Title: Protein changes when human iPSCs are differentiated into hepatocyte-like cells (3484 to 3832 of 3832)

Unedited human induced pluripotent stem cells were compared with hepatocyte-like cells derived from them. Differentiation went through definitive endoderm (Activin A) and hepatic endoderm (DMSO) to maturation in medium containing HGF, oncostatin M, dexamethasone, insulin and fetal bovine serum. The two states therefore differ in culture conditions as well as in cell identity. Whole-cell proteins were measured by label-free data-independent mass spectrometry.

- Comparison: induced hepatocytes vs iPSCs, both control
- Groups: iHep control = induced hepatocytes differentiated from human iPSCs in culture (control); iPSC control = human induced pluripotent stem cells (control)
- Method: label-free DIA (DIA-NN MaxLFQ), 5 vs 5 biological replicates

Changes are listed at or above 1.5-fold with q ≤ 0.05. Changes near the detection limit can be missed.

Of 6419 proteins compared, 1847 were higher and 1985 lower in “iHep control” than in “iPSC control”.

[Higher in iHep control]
- RAB15 Ras-related protein Rab-15 | 1.6-fold, 5/5 agree
- TNS3 Tensin-3 | 1.6-fold, 5/5 agree
- RAD23B UV excision repair protein RAD23 homolog B | 1.6-fold, 5/5 agree
- UQCRB Cytochrome b-c1 complex subunit 7 | 1.6-fold, 5/5 agree
- MLYCD Malonyl-CoA decarboxylase, mitochondrial | 1.6-fold, 5/5 agree
- TOE1 Target of EGR1 protein 1 | 1.6-fold, 5/5 agree
- ARHGAP8 Rho GTPase-activating protein 8 | 1.6-fold, 5/5 agree
- KPNA3 Importin subunit alpha-4 | 1.6-fold, 5/5 agree
- OMA1 Metalloendopeptidase OMA1, mitochondrial | 1.6-fold, 5/5 agree
- CLN3 Battenin | 1.6-fold, 5/5 agree
- ZNG1C/ZNG1E/ZNG1A Zinc-regulated GTPase metalloprotein activator 1C | 1.6-fold, 5/5 agree
- CAAP1 Caspase activity and apoptosis inhibitor 1 | 1.6-fold, 4/4 agree
- PPP2R3A Serine/threonine-protein phosphatase 2A regulatory subunit B'' subunit alpha | 1.6-fold, 2/2 agree
- ALG9 Alpha-1,2-mannosyltransferase ALG9 | 1.6-fold, 5/5 agree
- METTL2B tRNA N(3)-cytidine methyltransferase METTL2B | 1.6-fold, 4/4 agree
- SEC13 Protein SEC13 homolog | 1.6-fold, 5/5 agree
- TOR1AIP1 Torsin-1A-interacting protein 1 | 1.6-fold, 5/5 agree
- TRIM56 E3 ubiquitin-protein ligase TRIM56 | 1.6-fold, 5/5 agree
- FAM210B Protein FAM210B, mitochondrial | 1.6-fold, 5/5 agree
- MIEF2 Mitochondrial dynamics protein MID49 | 1.6-fold, 4/4 agree
- RAC1 Ras-related C3 botulinum toxin substrate 1 | 1.6-fold, 5/5 agree
- FAAH Fatty-acid amide hydrolase 1 | 1.6-fold, 5/5 agree
- LRPAP1 Alpha-2-macroglobulin receptor-associated protein | 1.6-fold, 5/5 agree
- LSM3 U6 snRNA-associated Sm-like protein LSm3 | 1.6-fold, 5/5 agree
- TMEM64 Transmembrane protein 64 | 1.6-fold, 5/5 agree
- CLPP ATP-dependent Clp protease proteolytic subunit, mitochondrial | 1.6-fold, 5/5 agree
- HNRNPR Heterogeneous nuclear ribonucleoprotein R | 1.6-fold, 5/5 agree
- SLC25A4 ADP/ATP translocase 1 | 1.6-fold, 5/5 agree
- UQCRC1 Cytochrome b-c1 complex subunit 1, mitochondrial | 1.6-fold, 5/5 agree
- NDUFS4 NADH dehydrogenase [ubiquinone] iron-sulfur protein 4, mitochondrial | 1.6-fold, 5/5 agree
- OGDH 2-oxoglutarate dehydrogenase complex component E1 | 1.6-fold, 5/5 agree
- HNRNPA2B1 Heterogeneous nuclear ribonucleoproteins A2/B1 | 1.6-fold, 5/5 agree
- ACAD9 Complex I assembly factor ACAD9, mitochondrial | 1.6-fold, 5/5 agree
- CRK Adapter molecule crk | 1.6-fold, 5/5 agree
- GNAS Guanine nucleotide-binding protein G(s) subunit alpha isoforms short | 1.6-fold, 5/5 agree
- ATP6V1E1 V-type proton ATPase subunit E 1 | 1.6-fold, 5/5 agree
- CLIC1 Chloride intracellular channel protein 1 | 1.6-fold, 5/5 agree
- UQCRQ Cytochrome b-c1 complex subunit 8 | 1.6-fold, 5/5 agree
- BLOC1S5 Biogenesis of lysosome-related organelles complex 1 subunit 5 | 1.6-fold, 5/5 agree
- PI4KB Phosphatidylinositol 4-kinase beta | 1.6-fold, 5/5 agree
- COBL Protein cordon-bleu | 1.6-fold, 5/5 agree
- MPST 3-mercaptopyruvate sulfurtransferase | 1.6-fold, 5/5 agree
- RAB11B Ras-related protein Rab-11B | 1.6-fold, 5/5 agree
- COX19 Cytochrome c oxidase assembly protein COX19 | 1.6-fold, 5/5 agree
- ELMOD2 ELMO domain-containing protein 2 | 1.6-fold, 5/5 agree
- GNA11 Guanine nucleotide-binding protein subunit alpha-11 | 1.6-fold, 5/5 agree
- VPS54 Vacuolar protein sorting-associated protein 54 | 1.6-fold, 4/4 agree
- SEC63 Translocation protein SEC63 homolog | 1.6-fold, 5/5 agree
- ANKMY2 Ankyrin repeat and MYND domain-containing protein 2 | 1.6-fold, 5/5 agree
- SLC31A1 High affinity copper uptake protein 1 | 1.6-fold, 4/5 agree
- RHOA Transforming protein RhoA | 1.6-fold, 5/5 agree
- GPT2 Alanine aminotransferase 2 | 1.6-fold, 5/5 agree
- CSNK1G1 Casein kinase I isoform gamma-1 | 1.6-fold, 5/5 agree
- FCHO2 F-BAR domain only protein 2 | 1.6-fold, 5/5 agree
- CUL7 Cullin-7 | 1.6-fold, 5/5 agree
- SIRT3 NAD-dependent protein deacetylase sirtuin-3, mitochondrial | 1.6-fold, 5/5 agree
- PGM2 Phosphopentomutase | 1.6-fold, 5/5 agree
- HNRNPH2 Heterogeneous nuclear ribonucleoprotein H2 | 1.6-fold, 5/5 agree
- P3H3 Prolyl 3-hydroxylase 3 | 1.6-fold, 5/5 agree
- PALM Paralemmin-1 | 1.6-fold, 5/5 agree
- ANKRD50 Ankyrin repeat domain-containing protein 50 | 1.6-fold, 5/5 agree
- ACVR1B Activin receptor type-1B | 1.6-fold, 5/5 agree
- NR2F6 Nuclear receptor subfamily 2 group F member 6 | 1.6-fold, 5/5 agree
- ATP5F1A ATP synthase F(1) complex subunit alpha, mitochondrial | 1.6-fold, 5/5 agree
- C6orf89 Bombesin receptor-activated protein C6orf89 | 1.6-fold, 4/4 agree
- PPIB Peptidyl-prolyl cis-trans isomerase B | 1.6-fold, 5/5 agree
- SAMHD1 Deoxynucleoside triphosphate triphosphohydrolase SAMHD1 | 1.6-fold, 5/5 agree
- PXYLP1 2-phosphoxylose phosphatase 1 | 1.6-fold, 5/5 agree
- OAT Ornithine aminotransferase, mitochondrial | 1.6-fold, 5/5 agree
- COMMD2 COMM domain-containing protein 2 | 1.6-fold, 5/5 agree
- MAP4 Microtubule-associated protein 4 | 1.6-fold, 5/5 agree
- KIF16B Kinesin-like protein KIF16B | 1.6-fold, 5/5 agree
- SLC44A2 Choline transporter-like protein 2 | 1.6-fold, 5/5 agree
- DCP1A mRNA-decapping enzyme 1A | 1.6-fold, 5/5 agree
- FUNDC2 FUN14 domain-containing protein 2 | 1.6-fold, 5/5 agree
- CCS Copper chaperone for superoxide dismutase | 1.6-fold, 5/5 agree
- COG2 Conserved oligomeric Golgi complex subunit 2 | 1.6-fold, 5/5 agree
- CAPZA1 F-actin-capping protein subunit alpha-1 | 1.6-fold, 5/5 agree
- COASY Bifunctional coenzyme A synthase | 1.6-fold, 5/5 agree
- NEK9 Serine/threonine-protein kinase Nek9 | 1.6-fold, 5/5 agree
- STARD3NL STARD3 N-terminal-like protein | 1.6-fold, 4/4 agree
- ISY1 Pre-mRNA-splicing factor ISY1 homolog | 1.6-fold, 2/2 agree
- CHCHD1 Small ribosomal subunit protein mS37 | 1.6-fold, 5/5 agree
- ANKS1A Ankyrin repeat and SAM domain-containing protein 1A | 1.6-fold, 5/5 agree
- RAB9A Ras-related protein Rab-9A | 1.6-fold, 5/5 agree
- LIN7C Protein lin-7 homolog C | 1.6-fold, 5/5 agree
- TTC13 Tetratricopeptide repeat protein 13 | 1.6-fold, 4/4 agree
- RND3 Rho-related GTP-binding protein RhoE | 1.6-fold, 5/5 agree
- SKIC3 Superkiller complex protein 3 | 1.6-fold, 5/5 agree
- NF2 Merlin | 1.6-fold, 5/5 agree
- TSG101 Tumor susceptibility gene 101 protein | 1.6-fold, 5/5 agree
- COG1 Conserved oligomeric Golgi complex subunit 1 | 1.6-fold, 5/5 agree
- ITCH E3 ubiquitin-protein ligase Itchy homolog | 1.6-fold, 5/5 agree
- SHFL Shiftless antiviral inhibitor of ribosomal frameshifting protein | 1.6-fold, 5/5 agree
- RNH1 Ribonuclease inhibitor | 1.6-fold, 5/5 agree
- PPIG Peptidyl-prolyl cis-trans isomerase G | 1.6-fold, 5/5 agree
- ATP6V1H V-type proton ATPase subunit H | 1.6-fold, 5/5 agree
- HM13 Signal peptide peptidase | 1.6-fold, 5/5 agree
- AP2A1 AP-2 complex subunit alpha-1 | 1.6-fold, 5/5 agree
- AJUBA LIM domain-containing protein ajuba | 1.6-fold, 5/5 agree
- TRIP4 Activating signal cointegrator 1 | 1.6-fold, 5/5 agree
- RIPK4 Receptor-interacting serine/threonine-protein kinase 4 | 1.6-fold, 5/5 agree
- PIGO GPI ethanolamine phosphate transferase 3, catalytic subunit | 1.6-fold, 5/5 agree
- ATP9B Probable phospholipid-transporting ATPase IIB | 1.6-fold, 5/5 agree
- CMC4 Cx9C motif-containing protein 4 | 1.6-fold, 5/5 agree
- PHLDB2 Pleckstrin homology-like domain family B member 2 | 1.6-fold, 5/5 agree
- PDIA4 Protein disulfide-isomerase A4 | 1.6-fold, 5/5 agree
- CAP1 Adenylyl cyclase-associated protein 1 | 1.6-fold, 5/5 agree
- ITGA1 Integrin alpha-1 | 1.6-fold, 5/5 agree
- SNX9 Sorting nexin-9 | 1.6-fold, 5/5 agree
- EEFSEC Selenocysteine-specific elongation factor | 1.6-fold, 5/5 agree
- PDCD6 Programmed cell death protein 6 | 1.6-fold, 5/5 agree
- NUB1 NEDD8 ultimate buster 1 | 1.6-fold, 5/5 agree
- LAMTOR3 Ragulator complex protein LAMTOR3 | 1.6-fold, 5/5 agree
- TAP1 Antigen peptide transporter 1 | 1.6-fold, 5/5 agree
- HMOX2 Heme oxygenase 2 | 1.6-fold, 5/5 agree
- SERPINB9 Serpin B9 | 1.6-fold, 5/5 agree
- CTSC Dipeptidyl peptidase 1 | 1.6-fold, 5/5 agree
- HS1BP3 HCLS1-binding protein 3 | 1.6-fold, 5/5 agree
- N4BP2 NEDD4-binding protein 2 | 1.6-fold, 5/5 agree
- IDH3A Isocitrate dehydrogenase [NAD] subunit alpha, mitochondrial | 1.6-fold, 5/5 agree
- PPP2R5D Serine/threonine-protein phosphatase 2A 56 kDa regulatory subunit delta isoform | 1.6-fold, 4/4 agree
- FAM8A1 Protein FAM8A1 | 1.6-fold, 5/5 agree
- GHITM Growth hormone-inducible transmembrane protein | 1.6-fold, 5/5 agree
- LDAH Lipid droplet-associated hydrolase | 1.6-fold, 5/5 agree
- PHACTR2 Phosphatase and actin regulator 2 | 1.6-fold, 3/3 agree
- NHSL2 NHS-like protein 2 | 1.6-fold, 5/5 agree
- DDOST Dolichyl-diphosphooligosaccharide--protein glycosyltransferase 48 kDa subunit | 1.6-fold, 5/5 agree
- ATG9A Autophagy-related protein 9A | 1.6-fold, 5/5 agree
- AKT2 RAC-beta serine/threonine-protein kinase | 1.6-fold, 5/5 agree
- LMAN2L VIP36-like protein | 1.6-fold, 5/5 agree
- GCLM Glutamate--cysteine ligase regulatory subunit | 1.6-fold, 5/5 agree
- SURF1 Surfeit locus protein 1 | 1.5-fold, 5/5 agree
- GLS2 Glutaminase liver isoform, mitochondrial | 1.5-fold, 5/5 agree
- CAPNS1 Calpain small subunit 1 | 1.5-fold, 5/5 agree
- HSD17B10 3-hydroxyacyl-CoA dehydrogenase type-2 | 1.5-fold, 5/5 agree
- GCSH Glycine cleavage system H protein, mitochondrial | 1.5-fold, 5/5 agree
- RCOR1 REST corepressor 1 | 1.5-fold, 5/5 agree
- EXOC8 Exocyst complex component 8 | 1.5-fold, 5/5 agree
- AP3M1 AP-3 complex subunit mu-1 | 1.5-fold, 5/5 agree
- HLTF Helicase-like transcription factor | 1.5-fold, 5/5 agree
- FAHD1 Oxaloacetate tautomerase FAHD1, mitochondrial | 1.5-fold, 5/5 agree
- TM9SF2 Transmembrane 9 superfamily member 2 | 1.5-fold, 5/5 agree
- ISOC2 Isochorismatase domain-containing protein 2 | 1.5-fold, 5/5 agree
- ARPC4 Actin-related protein 2/3 complex subunit 4 | 1.5-fold, 5/5 agree
- RAB8A Ras-related protein Rab-8A | 1.5-fold, 5/5 agree
- CDK2 Cyclin-dependent kinase 2 | 1.5-fold, 5/5 agree
- ARAF Serine/threonine-protein kinase A-Raf | 1.5-fold, 5/5 agree
- TANC1 Protein TANC1 | 1.5-fold, 5/5 agree
- NUDT12 NAD-capped RNA hydrolase NUDT12 | 1.5-fold, 5/5 agree
- GOPC Golgi-associated PDZ and coiled-coil motif-containing protein | 1.5-fold, 5/5 agree
- PPFIA1 Liprin-alpha-1 | 1.5-fold, 5/5 agree
- ERLEC1 Endoplasmic reticulum lectin 1 | 1.5-fold, 5/5 agree
- G6PD Glucose-6-phosphate 1-dehydrogenase | 1.5-fold, 5/5 agree
- ERC1 ELKS/Rab6-interacting/CAST family member 1 | 1.5-fold, 5/5 agree
- PPP1R18 Phostensin | 1.5-fold, 5/5 agree
- FURIN Furin | 1.5-fold, 5/5 agree
- GOLM2 Protein GOLM2 | 1.5-fold, 5/5 agree
- UNK RING finger protein unkempt homolog | 1.5-fold, 4/4 agree
- ALG5 Dolichyl-phosphate beta-glucosyltransferase | 1.5-fold, 5/5 agree
- WASH3P/WASH2P Putative WAS protein family homolog 3 | 1.5-fold, 4/4 agree
- EFR3A Protein EFR3 homolog A | 1.5-fold, 5/5 agree
- SHC1 SHC-transforming protein 1 | 1.5-fold, 5/5 agree
- PRKAA2 5'-AMP-activated protein kinase catalytic subunit alpha-2 | 1.5-fold, 4/4 agree
- DCAF11 DDB1- and CUL4-associated factor 11 | 1.5-fold, 5/5 agree
- RAB21 Ras-related protein Rab-21 | 1.5-fold, 5/5 agree
- VAMP2 Vesicle-associated membrane protein 2 | 1.5-fold, 5/5 agree
- VPS51 Vacuolar protein sorting-associated protein 51 homolog | 1.5-fold, 5/5 agree
- ATP5IF1 ATPase inhibitor, mitochondrial | 1.5-fold, 5/5 agree
- ACOT8 Acyl-coenzyme A thioesterase 8 | 1.5-fold, 5/5 agree
- AFTPH Aftiphilin | 1.5-fold, 5/5 agree
- PMPCA Mitochondrial-processing peptidase subunit alpha | 1.5-fold, 5/5 agree
- NDUFAF1 Complex I intermediate-associated protein 30, mitochondrial | 1.5-fold, 5/5 agree
- LAMTOR1 Ragulator complex protein LAMTOR1 | 1.5-fold, 5/5 agree
- EXOC2 Exocyst complex component 2 | 1.5-fold, 5/5 agree
- PTGFRN Prostaglandin F2 receptor negative regulator | 1.5-fold, 5/5 agree
- SLC12A7 Solute carrier family 12 member 7 | 1.5-fold, 5/5 agree
- PLD2 Phospholipase D2 | 1.5-fold, 5/5 agree
- MBP Myelin basic protein | 1.5-fold, 5/5 agree
- ABHD4 (Lyso)-N-acylphosphatidylethanolamine lipase | 1.5-fold, 5/5 agree
- GOSR1 Golgi SNAP receptor complex member 1 | 1.5-fold, 5/5 agree
- LAMTOR4 Ragulator complex protein LAMTOR4 | 1.5-fold, 5/5 agree
- MANEA Glycoprotein endo-alpha-1,2-mannosidase | 1.5-fold, 5/5 agree
- SLC25A13 Electrogenic aspartate/glutamate antiporter SLC25A13, mitochondrial | 1.5-fold, 5/5 agree
- AKR1A1 Aldo-keto reductase family 1 member A1 | 1.5-fold, 5/5 agree
- TRAPPC4 Trafficking protein particle complex subunit 4 | 1.5-fold, 5/5 agree
- PEPD Xaa-Pro dipeptidase | 1.5-fold, 5/5 agree
- ARHGAP12 Rho GTPase-activating protein 12 | 1.5-fold, 3/3 agree
- WFS1 Wolframin | 1.5-fold, 5/5 agree
- PTPN9 Tyrosine-protein phosphatase non-receptor type 9 | 1.5-fold, 5/5 agree
- PDLIM5 PDZ and LIM domain protein 5 | 1.5-fold, 5/5 agree
- NDUFB8 NADH dehydrogenase [ubiquinone] 1 beta subcomplex subunit 8, mitochondrial | 1.5-fold, 5/5 agree
- PEX6 Peroxisomal ATPase PEX6 | 1.5-fold, 5/5 agree
- PAFAH2 Platelet-activating factor acetylhydrolase 2, cytoplasmic | 1.5-fold, 5/5 agree
- HPDL 4-hydroxyphenylpyruvate dioxygenase-like protein | 1.5-fold, 5/5 agree
- SLC30A1 Proton-coupled zinc antiporter SLC30A1 | 1.5-fold, 5/5 agree
- ISCU Iron-sulfur cluster assembly enzyme ISCU | 1.5-fold, 5/5 agree
- ATG16L1 Autophagy-related protein 16-1 | 1.5-fold, 5/5 agree
- USP25 Ubiquitin carboxyl-terminal hydrolase 25 | 1.5-fold, 5/5 agree
- MFF Mitochondrial fission factor | 1.5-fold, 5/5 agree
- EXOC4 Exocyst complex component 4 | 1.5-fold, 5/5 agree
- CRKL Crk-like protein | 1.5-fold, 4/5 agree
- VPS26A Vacuolar protein sorting-associated protein 26A | 1.5-fold, 5/5 agree
- KIF1B Kinesin-like protein KIF1B | 1.5-fold, 5/5 agree
- SH3GLB1 Endophilin-B1 | 1.5-fold, 5/5 agree
- SPCS3 Signal peptidase complex subunit 3 | 1.5-fold, 5/5 agree
- SOD1 Superoxide dismutase [Cu-Zn] | 1.5-fold, 5/5 agree
- SERAC1 Protein SERAC1 | 1.5-fold, 3/3 agree

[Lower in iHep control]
- COMMD4 COMM domain-containing protein 4 | 1.6-fold, 3/3 agree
- FBL rRNA 2'-O-methyltransferase fibrillarin | 1.6-fold, 5/5 agree
- ESS2 Splicing factor ESS-2 homolog | 1.6-fold, 4/5 agree
- KIF5C Kinesin heavy chain isoform 5C | 1.6-fold, 5/5 agree
- NOL9 Polynucleotide 5'-hydroxyl-kinase NOL9 | 1.6-fold, 5/5 agree
- FASTKD5 FAST kinase domain-containing protein 5, mitochondrial | 1.6-fold, 5/5 agree
- SMAD4 Mothers against decapentaplegic homolog 4 | 1.6-fold, 5/5 agree
- FRG1 Protein FRG1 | 1.6-fold, 5/5 agree
- KCTD5 BTB/POZ domain-containing protein KCTD5 | 1.6-fold, 5/5 agree
- PPP6R3 Serine/threonine-protein phosphatase 6 regulatory subunit 3 | 1.6-fold, 5/5 agree
- ZNF189 Zinc finger protein 189 | 1.6-fold, 5/5 agree
- MED27 Mediator of RNA polymerase II transcription subunit 27 | 1.6-fold, 5/5 agree
- TMPRSS13 Transmembrane protease serine 13 | 1.6-fold, 3/3 agree
- EIF3L Eukaryotic translation initiation factor 3 subunit L | 1.6-fold, 5/5 agree
- PGAM1 Phosphoglycerate mutase 1 | 1.6-fold, 5/5 agree
- DHX35 Probable ATP-dependent RNA helicase DHX35 | 1.6-fold, 5/5 agree
- PDCD5 Programmed cell death protein 5 | 1.6-fold, 5/5 agree
- RPSA Small ribosomal subunit protein uS2 | 1.6-fold, 5/5 agree
- PPAN Suppressor of SWI4 1 homolog | 1.6-fold, 2/2 agree
- INTS12 Integrator complex subunit 12 | 1.6-fold, 5/5 agree
- BUB3 Mitotic checkpoint protein BUB3 | 1.6-fold, 5/5 agree
- RPS24 Small ribosomal subunit protein eS24 | 1.6-fold, 5/5 agree
- CIAPIN1 Anamorsin | 1.6-fold, 5/5 agree
- UBXN1 UBX domain-containing protein 1 | 1.6-fold, 5/5 agree
- RTN3 Reticulon-3 | 1.6-fold, 5/5 agree
- CDC27 Cell division cycle protein 27 homolog | 1.6-fold, 5/5 agree
- ANAPC1 Anaphase-promoting complex subunit 1 | 1.6-fold, 4/4 agree
- YME1L1 ATP-dependent zinc metalloprotease YME1L1 | 1.6-fold, 5/5 agree
- SLC16A10 Monocarboxylate transporter 10 | 1.6-fold, 3/3 agree
- SORT1 Sortilin | 1.6-fold, 5/5 agree
- MED14 Mediator of RNA polymerase II transcription subunit 14 | 1.6-fold, 5/5 agree
- ZNF446 Zinc finger protein 446 | 1.6-fold, 2/2 agree
- CARNMT1 Carnosine N-methyltransferase | 1.6-fold, 5/5 agree
- CHLSN Protein cholesin | 1.6-fold, 5/5 agree
- TMPO Lamina-associated polypeptide 2, isoform alpha | 1.6-fold, 5/5 agree
- HMGB2 High mobility group protein B2 | 1.6-fold, 5/5 agree
- RPL23 Large ribosomal subunit protein uL14 | 1.6-fold, 5/5 agree
- STXBP1 Syntaxin-binding protein 1 | 1.6-fold, 5/5 agree
- TMEM132A Transmembrane protein 132A | 1.6-fold, 5/5 agree
- TRMT1L tRNA (guanine(27)-N(2))-dimethyltransferase | 1.6-fold, 5/5 agree
- TDRKH Tudor and KH domain-containing protein | 1.6-fold, 5/5 agree
- DDX42 ATP-dependent RNA helicase DDX42 | 1.6-fold, 5/5 agree
- UTP3 Something about silencing protein 10 | 1.6-fold, 5/5 agree
- NODAL Nodal homolog | 1.6-fold, 5/5 agree
- NUP88 Nuclear pore complex protein Nup88 | 1.6-fold, 5/5 agree
- DDX39B Spliceosome RNA helicase DDX39B | 1.6-fold, 5/5 agree
- EXOSC9 Exosome complex component RRP45 | 1.6-fold, 5/5 agree
- COX18 Cytochrome c oxidase assembly protein COX18, mitochondrial | 1.6-fold, 5/5 agree
- TIMM13 Mitochondrial import inner membrane translocase subunit Tim13 | 1.6-fold, 5/5 agree
- HMBS Porphobilinogen deaminase | 1.5-fold, 5/5 agree
- RPL14 Large ribosomal subunit protein eL14 | 1.5-fold, 5/5 agree
- MARK2 Serine/threonine-protein kinase MARK2 | 1.5-fold, 5/5 agree
- DEK Protein DEK | 1.5-fold, 5/5 agree
- PAF1 RNA polymerase II-associated factor 1 homolog | 1.5-fold, 5/5 agree
- ARHGEF11 Rho guanine nucleotide exchange factor 11 | 1.5-fold, 4/4 agree
- KIRREL1 Kin of IRRE-like protein 1 | 1.5-fold, 4/4 agree
- MRPL32 Large ribosomal subunit protein bL32m | 1.5-fold, 5/5 agree
- AKAP1 A-kinase anchor protein 1, mitochondrial | 1.5-fold, 5/5 agree
- MED6 Mediator of RNA polymerase II transcription subunit 6 | 1.5-fold, 5/5 agree
- SLC38A9 Neutral amino acid transporter 9 | 1.5-fold, 5/5 agree
- PARD3 Partitioning defective 3 homolog | 1.5-fold, 5/5 agree
- SEPHS1 Selenide, water dikinase 1 | 1.5-fold, 5/5 agree
- CNOT1 CCR4-NOT transcription complex subunit 1 | 1.5-fold, 5/5 agree
- NELFA Negative elongation factor A | 1.5-fold, 5/5 agree
- ITGA7 Integrin alpha-7 | 1.5-fold, 5/5 agree
- ATP13A3 Polyamine-transporting ATPase 13A3 | 1.5-fold, 5/5 agree
- MRPL20 Large ribosomal subunit protein bL20m | 1.5-fold, 5/5 agree
- FADD FAS-associated death domain protein | 1.5-fold, 5/5 agree
- DNAJA3 DnaJ homolog subfamily A member 3, mitochondrial | 1.5-fold, 5/5 agree
- ZC3H18 Zinc finger CCCH domain-containing protein 18 | 1.5-fold, 5/5 agree
- PRMT3 Protein arginine N-methyltransferase 3 | 1.5-fold, 2/2 agree
- EIF4A3 Eukaryotic initiation factor 4A-III | 1.5-fold, 5/5 agree
- MTMR1 Phosphatidylinositol-3-phosphate phosphatase MTMR1 | 1.5-fold, 5/5 agree
- PTPRS Receptor-type tyrosine-protein phosphatase S | 1.5-fold, 5/5 agree
- DDX54 ATP-dependent RNA helicase DDX54 | 1.5-fold, 5/5 agree
- EPRS1 Bifunctional glutamate/proline--tRNA ligase | 1.5-fold, 5/5 agree
- CYP51A1 Lanosterol 14-alpha demethylase | 1.5-fold, 5/5 agree
- WDR48 WD repeat-containing protein 48 | 1.5-fold, 5/5 agree
- TUBB Tubulin beta chain | 1.5-fold, 5/5 agree
- LPCAT4 Lysophospholipid acyltransferase LPCAT4 | 1.5-fold, 4/4 agree
- SLC25A19 Mitochondrial thiamine pyrophosphate carrier | 1.5-fold, 3/3 agree
- SUPT6H Transcription elongation factor SPT6 | 1.5-fold, 5/5 agree
- NECTIN1 Nectin-1 | 1.5-fold, 5/5 agree
- PIGU GPI-anchor transamidase component PIGU | 1.5-fold, 5/5 agree
- ATG3 Ubiquitin-like-conjugating enzyme ATG3 | 1.5-fold, 4/4 agree
- SAMD4B Protein Smaug homolog 2 | 1.5-fold, 5/5 agree
- RPL22 Large ribosomal subunit protein eL22 | 1.5-fold, 5/5 agree
- LANCL2 LanC-like protein 2 | 1.5-fold, 5/5 agree
- DDX46 Probable ATP-dependent RNA helicase DDX46 | 1.5-fold, 5/5 agree
- REPIN1 DNA-binding protein REPIN1 | 1.5-fold, 5/5 agree
- MID1 E3 ubiquitin-protein ligase Midline-1 | 1.5-fold, 5/5 agree
- NUP85 Nuclear pore complex protein Nup85 | 1.5-fold, 5/5 agree
- TCEA1 Transcription elongation factor A protein 1 | 1.5-fold, 5/5 agree
- UPF1 Regulator of nonsense transcripts 1 | 1.5-fold, 5/5 agree
- RPL7A Large ribosomal subunit protein eL8 | 1.5-fold, 5/5 agree
- KAT8 Histone acetyltransferase KAT8 | 1.5-fold, 4/4 agree
- COPS6 COP9 signalosome complex subunit 6 | 1.5-fold, 5/5 agree
- ZNF622 Cytoplasmic 60S subunit biogenesis factor ZNF622 | 1.5-fold, 3/3 agree
- BET1 BET1 homolog | 1.5-fold, 5/5 agree
- MRPL11 Large ribosomal subunit protein uL11m | 1.5-fold, 5/5 agree
- WDR82 WD repeat-containing protein 82 | 1.5-fold, 5/5 agree
- NAA10 N-alpha-acetyltransferase 10 | 1.5-fold, 5/5 agree
- EMC10 ER membrane protein complex subunit 10 | 1.5-fold, 5/5 agree
- PRAG1 Inactive tyrosine-protein kinase PRAG1 | 1.5-fold, 5/5 agree
- FSTL1 Follistatin-related protein 1 | 1.5-fold, 5/5 agree
- PKM Pyruvate kinase PKM | 1.5-fold, 5/5 agree
- CUL3 Cullin-3 | 1.5-fold, 5/5 agree
- PALS2 Protein PALS2 | 1.5-fold, 5/5 agree
- TKT Transketolase | 1.5-fold, 5/5 agree
- MRPL34 Large ribosomal subunit protein bL34m | 1.5-fold, 5/5 agree
- TP53I11 Tumor protein p53-inducible protein 11 | 1.5-fold, 5/5 agree
- CHPF Chondroitin sulfate synthase 2 | 1.5-fold, 5/5 agree
- COX6C Cytochrome c oxidase subunit 6C | 1.5-fold, 5/5 agree
- SLC4A1AP Kanadaptin | 1.5-fold, 5/5 agree
- EIF4G1 Eukaryotic translation initiation factor 4 gamma 1 | 1.5-fold, 5/5 agree
- EIF3J Eukaryotic translation initiation factor 3 subunit J | 1.5-fold, 5/5 agree
- RPUSD4 Pseudouridylate synthase RPUSD4, mitochondrial | 1.5-fold, 2/2 agree
- MTG2 Mitochondrial ribosome-associated GTPase 2 | 1.5-fold, 5/5 agree
- RPL26 Large ribosomal subunit protein uL24 | 1.5-fold, 5/5 agree
- CCDC97 Coiled-coil domain-containing protein 97 | 1.5-fold, 4/4 agree
- NUP133 Nuclear pore complex protein Nup133 | 1.5-fold, 5/5 agree
- NIPBL Nipped-B-like protein | 1.5-fold, 5/5 agree
- CFAP20 Cilia- and flagella-associated protein 20 | 1.5-fold, 5/5 agree
- RPL10 Large ribosomal subunit protein uL16 | 1.5-fold, 5/5 agree
- WDR18 WD repeat-containing protein 18 | 1.5-fold, 5/5 agree
- HSPA13 Heat shock 70 kDa protein 13 | 1.5-fold, 5/5 agree
- BIRC6 Dual E2 ubiquitin-conjugating enzyme/E3 ubiquitin-protein ligase BIRC6 | 1.5-fold, 5/5 agree
- ARK2N Protein ARK2N | 1.5-fold, 5/5 agree
- CCAR2 Cell cycle and apoptosis regulator protein 2 | 1.5-fold, 5/5 agree
- ZNF579 Zinc finger protein 579 | 1.5-fold, 5/5 agree
- PCNP PEST proteolytic signal-containing nuclear protein | 1.5-fold, 5/5 agree
- ENOPH1 Enolase-phosphatase E1 | 1.5-fold, 5/5 agree
- SPINT2 Kunitz-type protease inhibitor 2 | 1.5-fold, 5/5 agree
- PML Protein PML | 1.5-fold, 5/5 agree
- DNAJC17 DnaJ homolog subfamily C member 17 | 1.5-fold, 4/4 agree
- NCBP1 Nuclear cap-binding protein subunit 1 | 1.5-fold, 5/5 agree
- MED22 Mediator of RNA polymerase II transcription subunit 22 | 1.5-fold, 5/5 agree
- OTUD4 OTU domain-containing protein 4 | 1.5-fold, 5/5 agree
- SF1 Splicing factor 1 | 1.5-fold, 5/5 agree
- PRPF6 Pre-mRNA-processing factor 6 | 1.5-fold, 5/5 agree
- GTPBP1 GTP-binding protein 1 | 1.5-fold, 5/5 agree